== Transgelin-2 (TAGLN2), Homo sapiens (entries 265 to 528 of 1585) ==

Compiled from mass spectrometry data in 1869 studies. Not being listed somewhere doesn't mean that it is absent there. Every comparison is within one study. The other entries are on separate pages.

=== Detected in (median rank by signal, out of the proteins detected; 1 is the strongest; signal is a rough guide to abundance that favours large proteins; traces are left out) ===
- U-87 MG cells: rank 110 of 5200 (4 studies, 62 to 670)
- RD cells: rank 130 of 7700 (2 studies, 76 to 190)
- lung airway cells: rank 58 of 1500 (1 study)
- MD55A3 cells: rank 130 of 7700 (1 study)
- skin fibroblasts: rank 94 of 3900 (8 studies, middle half 56 to 330)
- BxPC-3 cells: rank 80 of 2800 (4 studies, 78 to 150)
- CD8+ T cells: rank 74 of 2400 (4 studies, 62 to 200)
- A549-hACE2 cells: rank 120 of 6700 (1 study)
- NCM460 cells: rank 56 of 1300 (1 study)
- MUTZ-3 cells: rank 99 of 4200 (1 study)
- pericytes (Homo sapiens with Severe acute respiratory syndrome coronavirus 2): rank 120 of 6500 (1 study)
- BLM cells: rank 140 of 7700 (1 study)
- SIG-M5 cells: rank 120 of 5800 (1 study)
- bone marrow: rank 97 of 3800 (2 studies, 65 to 130)
- EBC-1 cells: rank 110 of 5000 (2 studies, 76 to 140)
- 1BR3-hTERT cells: rank 140 of 7400 (1 study)
- HFF-1 cells: rank 110 of 4700 (4 studies, 63 to 120)
- GAMG cells: rank 130 of 7000 (2 studies, 130 to 140)
- HMy2.C1R cells: rank 140 of 7700 (1 study)
- SK-N-BE(2) cells: rank 130 of 6600 (2 studies, 39 to 220)
- C1R cells: rank 75 of 2200 (1 study)
- NCI-H1975 cells: rank 120 of 5500 (2 studies, 29 to 210)
- breast cell lines: rank 77 of 2300 (1 study)
- synovial membrane: rank 130 of 7000 (1 study)
- MM.1S cells: rank 120 of 5600 (8 studies, middle half 80 to 150)
- bone marrow stromal stem cells: rank 97 of 3700 (1 study)
- ascending colon: rank 76 of 2300 (1 study)
- trophectoderm stem cells: rank 88 of 3000 (1 study)
- skin organoid epidermis: rank 140 of 7100 (1 study)
- T2 cells: rank 110 of 4700 (1 study)
- HMC3 cells: rank 150 of 8100 (2 studies, 120 to 170)
- leukocytes: rank 48 of 880 (1 study)
- HGEK-16 gingival keratinocytes: rank 90 of 3100 (1 study)
- SK-N-SH cells (Homo sapiens with West Nile virus): rank 92 of 3200 (1 study)
- HaCaT cells: rank 78 of 2300 (10 studies, middle half 58 to 180)
- A549-hACE2 cells (Homo sapiens with Severe acute respiratory syndrome coronavirus 2): rank 130 of 6700 (1 study)
- HFFF-TERT fibroblasts (Homo sapiens with Human betaherpesvirus 5): rank 140 of 7000 (2 studies, 91 to 180)
- lung adenocarcinoma cells: rank 120 of 5600 (3 studies, 34 to 490)
- U251 cells: rank 120 of 5400 (3 studies, 59 to 390)
- SK-N-SH cells (Homo sapiens with Japanese encephalitis virus): rank 94 of 3200 (1 study)
- meibomian gland carcinoma cells: rank 100 of 3800 (1 study)
- liver metastasis: rank 140 of 7000 (1 study)
- HCC38 cells: rank 52 of 960 (1 study)
- DKFZ-BT66 cells: rank 130 of 5700 (1 study)
- paraganglioma: rank 99 of 3500 (1 study)
- naive T cells: rank 120 of 5400 (1 study)
- U-937 cells: rank 120 of 4900 (7 studies, 55 to 460)
- OVCAR-3 cells: rank 150 of 7300 (3 studies, 150 to 1000)
- adipose tissue mast cells: rank 93 of 3000 (1 study)
- B cells: rank 92 of 2900 (3 studies, 90 to 220)
- testicular peritubular cells: rank 87 of 2600 (2 studies, 64 to 110)
- lung alveoli: rank 71 of 1700 (1 study)
- buccal epithelial cells: rank 37 of 440 (1 study)
- PC-3 and PC-3M cells: rank 90 of 2600 (1 study)
- pericytes (Homo sapiens with Human immunodeficiency virus 1 with Severe acute respiratory syndrome coronavirus 2): rank 140 of 6500 (1 study)
- melanoma: rank 150 of 7300 (3 studies, 96 to 180)
- fibroblasts: rank 130 of 5700 (6 studies, 47 to 310)
- KBM-7 cells: rank 150 of 7500 (1 study)
- SK-N-SH cells: rank 100 of 3300 (1 study)
- THP-1 cells (Homo sapiens with Semliki Forest virus): rank 120 of 4900 (1 study)
- skin mast cells: rank 97 of 2900 (1 study)
- SiHa cells: rank 68 of 1400 (1 study)
- NCI-H1568 cells: rank 150 of 7200 (1 study)
- arterial media: rank 47 of 670 (1 study)
- NALM-6 cells: rank 160 of 8100 (1 study)
- menstrual blood-derived mesenchymal stem cells: rank 65 of 1300 (1 study)
- EA.hy926 cells: rank 160 of 7900 (2 studies, 120 to 200)
- 22Rv1 cells: rank 130 of 5100 (9 studies, middle half 110 to 150)
- jejunal enterocytes: rank 140 of 6200 (1 study)
- BT-549 cells: rank 140 of 5900 (4 studies, 57 to 160)
- SK-MEL-2 cells: rank 170 of 8000 (1 study)
- dermal microvascular endothelial cells: rank 150 of 6700 (2 studies, 84 to 220)
- anterior lens capsule: rank 140 of 5500 (1 study)
- valve interstitial cells: rank 160 of 7600 (1 study)
- A549 cells: rank 150 of 6200 (32 studies, middle half 86 to 210)
- colorectal adenoma: rank 140 of 5200 (2 studies, 100 to 170)
- gastric tumor stroma: rank 75 of 1500 (1 study)
- BT-20 cells: rank 150 of 6000 (2 studies, 56 to 250)
- HEK293 Flp-In cells: rank 180 of 8400 (1 study)
- HFFF2 cells (Homo sapiens with Human betaherpesvirus 5): rank 160 of 6800 (1 study)
- OSU-CLL cells: rank 57 of 840 (1 study)
- carotid atherosclerotic plaque: rank 110 of 3000 (2 studies, 81 to 140)
- oral squamous cell carcinoma tissue: rank 81 of 1700 (1 study)
- ML-2 cells: rank 150 of 5800 (1 study)
- fibroblasts (Homo sapiens with human cytomegalovirus): rank 160 of 6600 (1 study)
- SNU-423 cells: rank 160 of 6600 (1 study)
- thyroid gland: rank 120 of 4000 (3 studies, 120 to 150)
- K562 cells: rank 150 of 5900 (23 studies, middle half 100 to 360)
- MCF7-TR cells: rank 71 of 1300 (1 study)
- HEK293 cells: rank 140 of 5300 (54 studies, middle half 88 to 240)
- OE19 cells: rank 110 of 3200 (1 study)
- HFE145 cells: rank 98 of 2400 (1 study)
- A549 cells (Homo sapiens with Influenza A virus): rank 170 of 7100 (4 studies, 73 to 500)
- OVCAR-8 cells: rank 160 of 6000 (3 studies, 59 to 170)
- CD8+ CAR-T cells: rank 160 of 6400 (1 study)
- mature scar: rank 77 of 1400 (1 study)
- MOLM-13 cells: rank 140 of 4800 (4 studies, 110 to 570)
- low-density neutrophils: rank 120 of 3200 (1 study)
- MCF7 cells: rank 130 of 4200 (37 studies, middle half 99 to 210)
- OKF6/TERT1 cells: rank 130 of 4100 (1 study)
- NB4 cells: rank 150 of 4900 (2 studies, 90 to 200)
- Kasumi-1 cells: rank 140 of 4500 (3 studies, 120 to 240)
- SK-MEL-239 cells: rank 140 of 4700 (1 study)
- Tig120 fibroblasts: rank 120 of 3500 (1 study)
- lymph node: rank 94 of 2000 (1 study)
- PANC-1 cells: rank 130 of 3800 (10 studies, middle half 96 to 150)
- UMRC-2 cells: rank 100 of 2400 (1 study)
- Hs 578T cells: rank 160 of 5600 (2 studies, 86 to 230)
- NT2-D1 cells: rank 150 of 4800 (1 study)
- SCC61 cells: rank 120 of 3300 (1 study)
- PeTa cells: rank 130 of 3700 (1 study)
- Jurkat cells: rank 160 of 5600 (19 studies, middle half 120 to 220)
- dermal interstitial fluid: rank 77 of 1300 (1 study)
- H1688 cells: rank 100 of 2200 (1 study)
- MKL-1 cells (Homo sapiens with Merkel cell polyomavirus): rank 140 of 3900 (1 study)
- exocrine pancreas parenchyma: rank 110 of 2500 (1 study)
- HCC827 cells: rank 140 of 4500 (2 studies, 97 to 190)
- SCaBER cells: rank 160 of 5400 (1 study)
- colon organoids: rank 130 of 3300 (3 studies, 52 to 390)
- endometrial organoids: rank 71 of 1100 (1 study)
- OVSAHO cells: rank 150 of 5000 (1 study)
- SH-SY5Y cells: rank 180 of 7100 (16 studies, middle half 150 to 250)
- HEK293A cells: rank 140 of 4400 (1 study)
- SiHa cells (Homo sapiens with Human papillomavirus type 16): rank 140 of 3900 (1 study)
- SK-N-SH cells (Homo sapiens with Severe acute respiratory syndrome coronavirus 2): rank 150 of 4600 (1 study)
- tear fluid and conjunctival cells: rank 73 of 1100 (1 study)
- HaCaT cells (Homo sapiens with Human alphaherpesvirus 1): rank 170 of 5800 (1 study)
- Expi293F cells: rank 130 of 3400 (1 study)
- blastocyst: rank 170 of 5800 (1 study)
- HL-60 cells: rank 150 of 4600 (6 studies, 70 to 1100)
- adipose-derived stem cells: rank 120 of 3100 (1 study)
- T cells: rank 140 of 3700 (7 studies, 48 to 480)
- organotypic epidermis: rank 180 of 6700 (1 study)
- MDA-MB-231 cells: rank 150 of 4200 (39 studies, middle half 84 to 180)
- pancreatic islets: rank 160 of 4700 (3 studies, 120 to 250)
- glomerulus: rank 92 of 1600 (6 studies, 57 to 110)
- pancreatic tumor epithelium: rank 130 of 3200 (1 study)
- NCI-H929 cells: rank 210 of 8500 (1 study)
- neuroepithelial stem cells: rank 130 of 3200 (1 study)
- ChiPS4 cells: rank 140 of 3900 (1 study)
- esophagus: rank 120 of 2800 (6 studies, 48 to 200)
- hepatic stellate cells: rank 180 of 6400 (1 study)
- peripheral blood AML blasts: rank 170 of 5500 (1 study)
- AC16 cells (Homo sapiens with Severe acute respiratory syndrome coronavirus 2): rank 150 of 4400 (1 study)
- HFFF-TERT fibroblasts (Homo sapiens with human cytomegalovirus): rank 180 of 5800 (1 study)
- thoracic aorta: rank 190 of 6800 (1 study)
- BT40 cells: rank 160 of 4600 (1 study)
- mesenchymal stem cells: rank 160 of 4800 (4 studies, 43 to 670)
- duodenum: rank 85 of 1300 (2 studies, 70 to 100)
- gastric tumor tissue: rank 90 of 1500 (1 study)
- gastric tumor tissue immune cells: rank 95 of 1600 (1 study)
- air-liquid interface bronchial epithelial cultures (Homo sapiens with Rhinovirus C): rank 100 of 1900 (1 study)
- SD-1 cells: rank 180 of 5700 (1 study)
- glioblastoma: rank 140 of 3200 (7 studies, 16 to 200)
- limbal epithelial stem cells: rank 150 of 4100 (1 study)
- HFF-1 cells (Homo sapiens with Human betaherpesvirus 5): rank 170 of 5100 (1 study)
- U1 cells (Homo sapiens with Human immunodeficiency virus 1): rank 190 of 6400 (1 study)
- Caco-2 cells (Homo sapiens with Severe acute respiratory syndrome coronavirus 2): rank 170 of 5100 (4 studies, 100 to 240)
- pancreatic ductal adenocarcinoma cells: rank 92 of 1400 (1 study)
- chronic lymphocytic leukemia cells: rank 150 of 3800 (3 studies, 62 to 200)
- EOL-1 cells: rank 190 of 5900 (1 study)
- Huh7 cells (Homo sapiens with Poliovirus): rank 100 of 1800 (1 study)
- THP-1 macrophages (Homo sapiens with Vaccinia virus): rank 210 of 7200 (1 study)
- peripheral blood mononuclear cells: rank 190 of 5900 (5 studies, 35 to 1600)
- iPSC-derived midbrain dopaminergic neurons: rank 200 of 6800 (2 studies, 170 to 240)
- pancreatic cancer cell lines: rank 150 of 3500 (1 study)
- 143B cells: rank 170 of 4500 (1 study)
- prostate cancer cells: rank 210 of 7100 (3 studies, 72 to 370)
- chorionic villus: rank 65 of 680 (1 study)
- IGROV1 cells: rank 180 of 5200 (1 study)
- white blood cells: rank 120 of 2100 (2 studies, 49 to 180)
- foreskin fibroblasts: rank 140 of 3000 (3 studies, 47 to 140)
- skin-derived mast cells: rank 160 of 4100 (1 study)
- melanoma tumor: rank 130 of 2700 (1 study)
- liver sinusoidal endothelial cells: rank 210 of 6800 (1 study)
- H4 cells: rank 180 of 5100 (1 study)
- MDA-MB-231-LM2 cells: rank 190 of 5600 (1 study)
- esophageal epithelium: rank 130 of 2500 (1 study)
- Calu-3 cells: rank 220 of 7400 (2 studies, 36 to 400)
- distal colon: rank 100 of 1600 (1 study)
- 2102Ep cells: rank 140 of 3200 (1 study)
- SQ20B cells: rank 150 of 3200 (1 study)
- 786-O cells: rank 85 of 1100 (2 studies, 54 to 120)
- proximal colon: rank 100 of 1600 (1 study)
- trophoblast stem cells: rank 190 of 5200 (2 studies, 150 to 230)
- WaGa cells (Homo sapiens with Merkel cell polyomavirus): rank 170 of 4200 (1 study)
- astrocytes (Homo sapiens with Severe acute respiratory syndrome coronavirus 2): rank 200 of 5600 (1 study)
- A431/CCKBR cells: rank 160 of 3500 (1 study)
- H1792 cells: rank 140 of 2900 (1 study)
- LS174T cells: rank 180 of 4700 (2 studies, 86 to 280)
- endometrium: rank 170 of 4000 (1 study)
- BT-474 cells: rank 200 of 5800 (4 studies, 100 to 490)
- mitral valve: rank 120 of 1900 (2 studies, 110 to 120)
- CaOV3 cells: rank 190 of 5000 (1 study)
- bone marrow stromal cells: rank 140 of 2800 (2 studies, 32 to 250)
- CuFi-5 cells: rank 160 of 3700 (1 study)
- placental villi: rank 150 of 3200 (1 study)
- stratum corneum: rank 160 of 3500 (1 study)
- Huh7 cells: rank 220 of 6900 (13 studies, middle half 150 to 870)
- colon: rank 140 of 2700 (11 studies, middle half 130 to 190)
- ileum: rank 160 of 3500 (1 study)
- Huh1 cells: rank 210 of 5900 (2 studies, 130 to 290)
- T24 cells: rank 180 of 4400 (4 studies, 140 to 700)
- bile duct: rank 140 of 2800 (2 studies, 130 to 160)
- tear fluid: rank 120 of 2100 (8 studies, middle half 110 to 140)
- BT12 cells: rank 130 of 2400 (1 study)
- Hep3B2.1-7 cells: rank 220 of 6600 (1 study)
- pancreatic cancer cells: rank 230 of 7000 (2 studies, 57 to 410)
- placental villi (Homo sapiens with Zika virus): rank 160 of 3200 (1 study)
- C-28/I2 cells: rank 170 of 3800 (1 study)
- MSTO-211H spheroids: rank 54 of 360 (1 study)
- Huh7 cells (Homo sapiens with Zika virus): rank 120 of 1800 (1 study)
- skin: rank 120 of 1800 (17 studies, middle half 84 to 190)
- H1299 cells: rank 240 of 7300 (3 studies, 120 to 740)
- SEM cells: rank 260 of 8100 (1 study)
- osteoblasts: rank 240 of 7100 (1 study)
- terminal ileum: rank 110 of 1500 (1 study)
- skeletal muscle myotubes: rank 170 of 3400 (2 studies, 80 to 260)
- monocytes: rank 160 of 2900 (4 studies, 35 to 330)
- ocular surface: rank 120 of 1600 (1 study)
- ECRF24 cells: rank 170 of 3300 (1 study)
- NCI-H838 cells: rank 160 of 3100 (1 study)
- endothelial cells: rank 150 of 2700 (2 studies, 93 to 210)
- patient-derived tumoroids: rank 240 of 6600 (1 study)
- nasal epithelium ALI culture: rank 190 of 4300 (1 study)
- microglia: rank 250 of 7200 (1 study)
- Capan-2 cells: rank 140 of 2400 (3 studies, 85 to 160)
- cultured breast cell line: rank 250 of 6900 (1 study)
- glomeruli: rank 84 of 790 (5 studies, 20 to 110)
- pleura: rank 220 of 5500 (1 study)
- placenta: rank 120 of 1600 (3 studies, 52 to 150)
- pancreatic tumor stroma: rank 130 of 1900 (1 study)
- LM2 cells: rank 260 of 7400 (1 study)
- B-ALL cells: rank 130 of 1800 (1 study)
- coronary artery: rank 90 of 880 (1 study)
- articular chondrocytes: rank 190 of 4000 (2 studies, 28 to 360)
- triple-negative breast cancer cells: rank 140 of 2300 (1 study)
- HK-2 cells (Homo sapiens with Severe acute respiratory syndrome coronavirus 2): rank 200 of 4300 (1 study)
- pancreatic stroma: rank 140 of 2000 (1 study)
- epidermis: rank 130 of 1900 (3 studies, 60 to 170)
- brown adipocytes: rank 170 of 3100 (1 study)
- A549-ACE2 cells (Homo sapiens with Severe acute respiratory syndrome coronavirus 2): rank 240 of 5700 (3 studies, 52 to 870)
- mammary gland: rank 96 of 950 (1 study)
- SF188 cells: rank 160 of 2800 (1 study)
- HAP1 cells: rank 260 of 7100 (11 studies, middle half 210 to 530)
- hepatic progenitor cells: rank 180 of 3400 (1 study)
- MIA PaCa-2 cells: rank 220 of 5100 (13 studies, middle half 150 to 310)
- outer foreskin: rank 77 of 600 (1 study)
- pluripotent stem cells: rank 240 of 5600 (1 study)
- HEK293T cells: rank 220 of 4700 (50 studies, middle half 120 to 340)
- medulla-derived Silk-Ovarioids: rank 76 of 580 (1 study)
- vestibular schwannoma: rank 73 of 530 (1 study)
- Caki-2 cells: rank 140 of 2100 (2 studies, 120 to 170)
- macrophages: rank 190 of 3600 (2 studies, 100 to 280)
- TIG-3 cells: rank 260 of 6700 (1 study)
- dental pulp: rank 94 of 870 (1 study)
- HPDE cells: rank 160 of 2500 (1 study)
- adrenal medulla: rank 160 of 2400 (1 study)
- ovarian carcinoma: rank 220 of 4400 (1 study)
- SW480 cells: rank 270 of 6700 (8 studies, middle half 220 to 380)
- SW620 cells: rank 230 of 5000 (6 studies, 140 to 360)
- NCH82 cells: rank 170 of 2600 (1 study)
- MOLT-4 cells: rank 250 of 5600 (2 studies, 180 to 320)
- JeKo-1 cells: rank 250 of 5500 (1 study)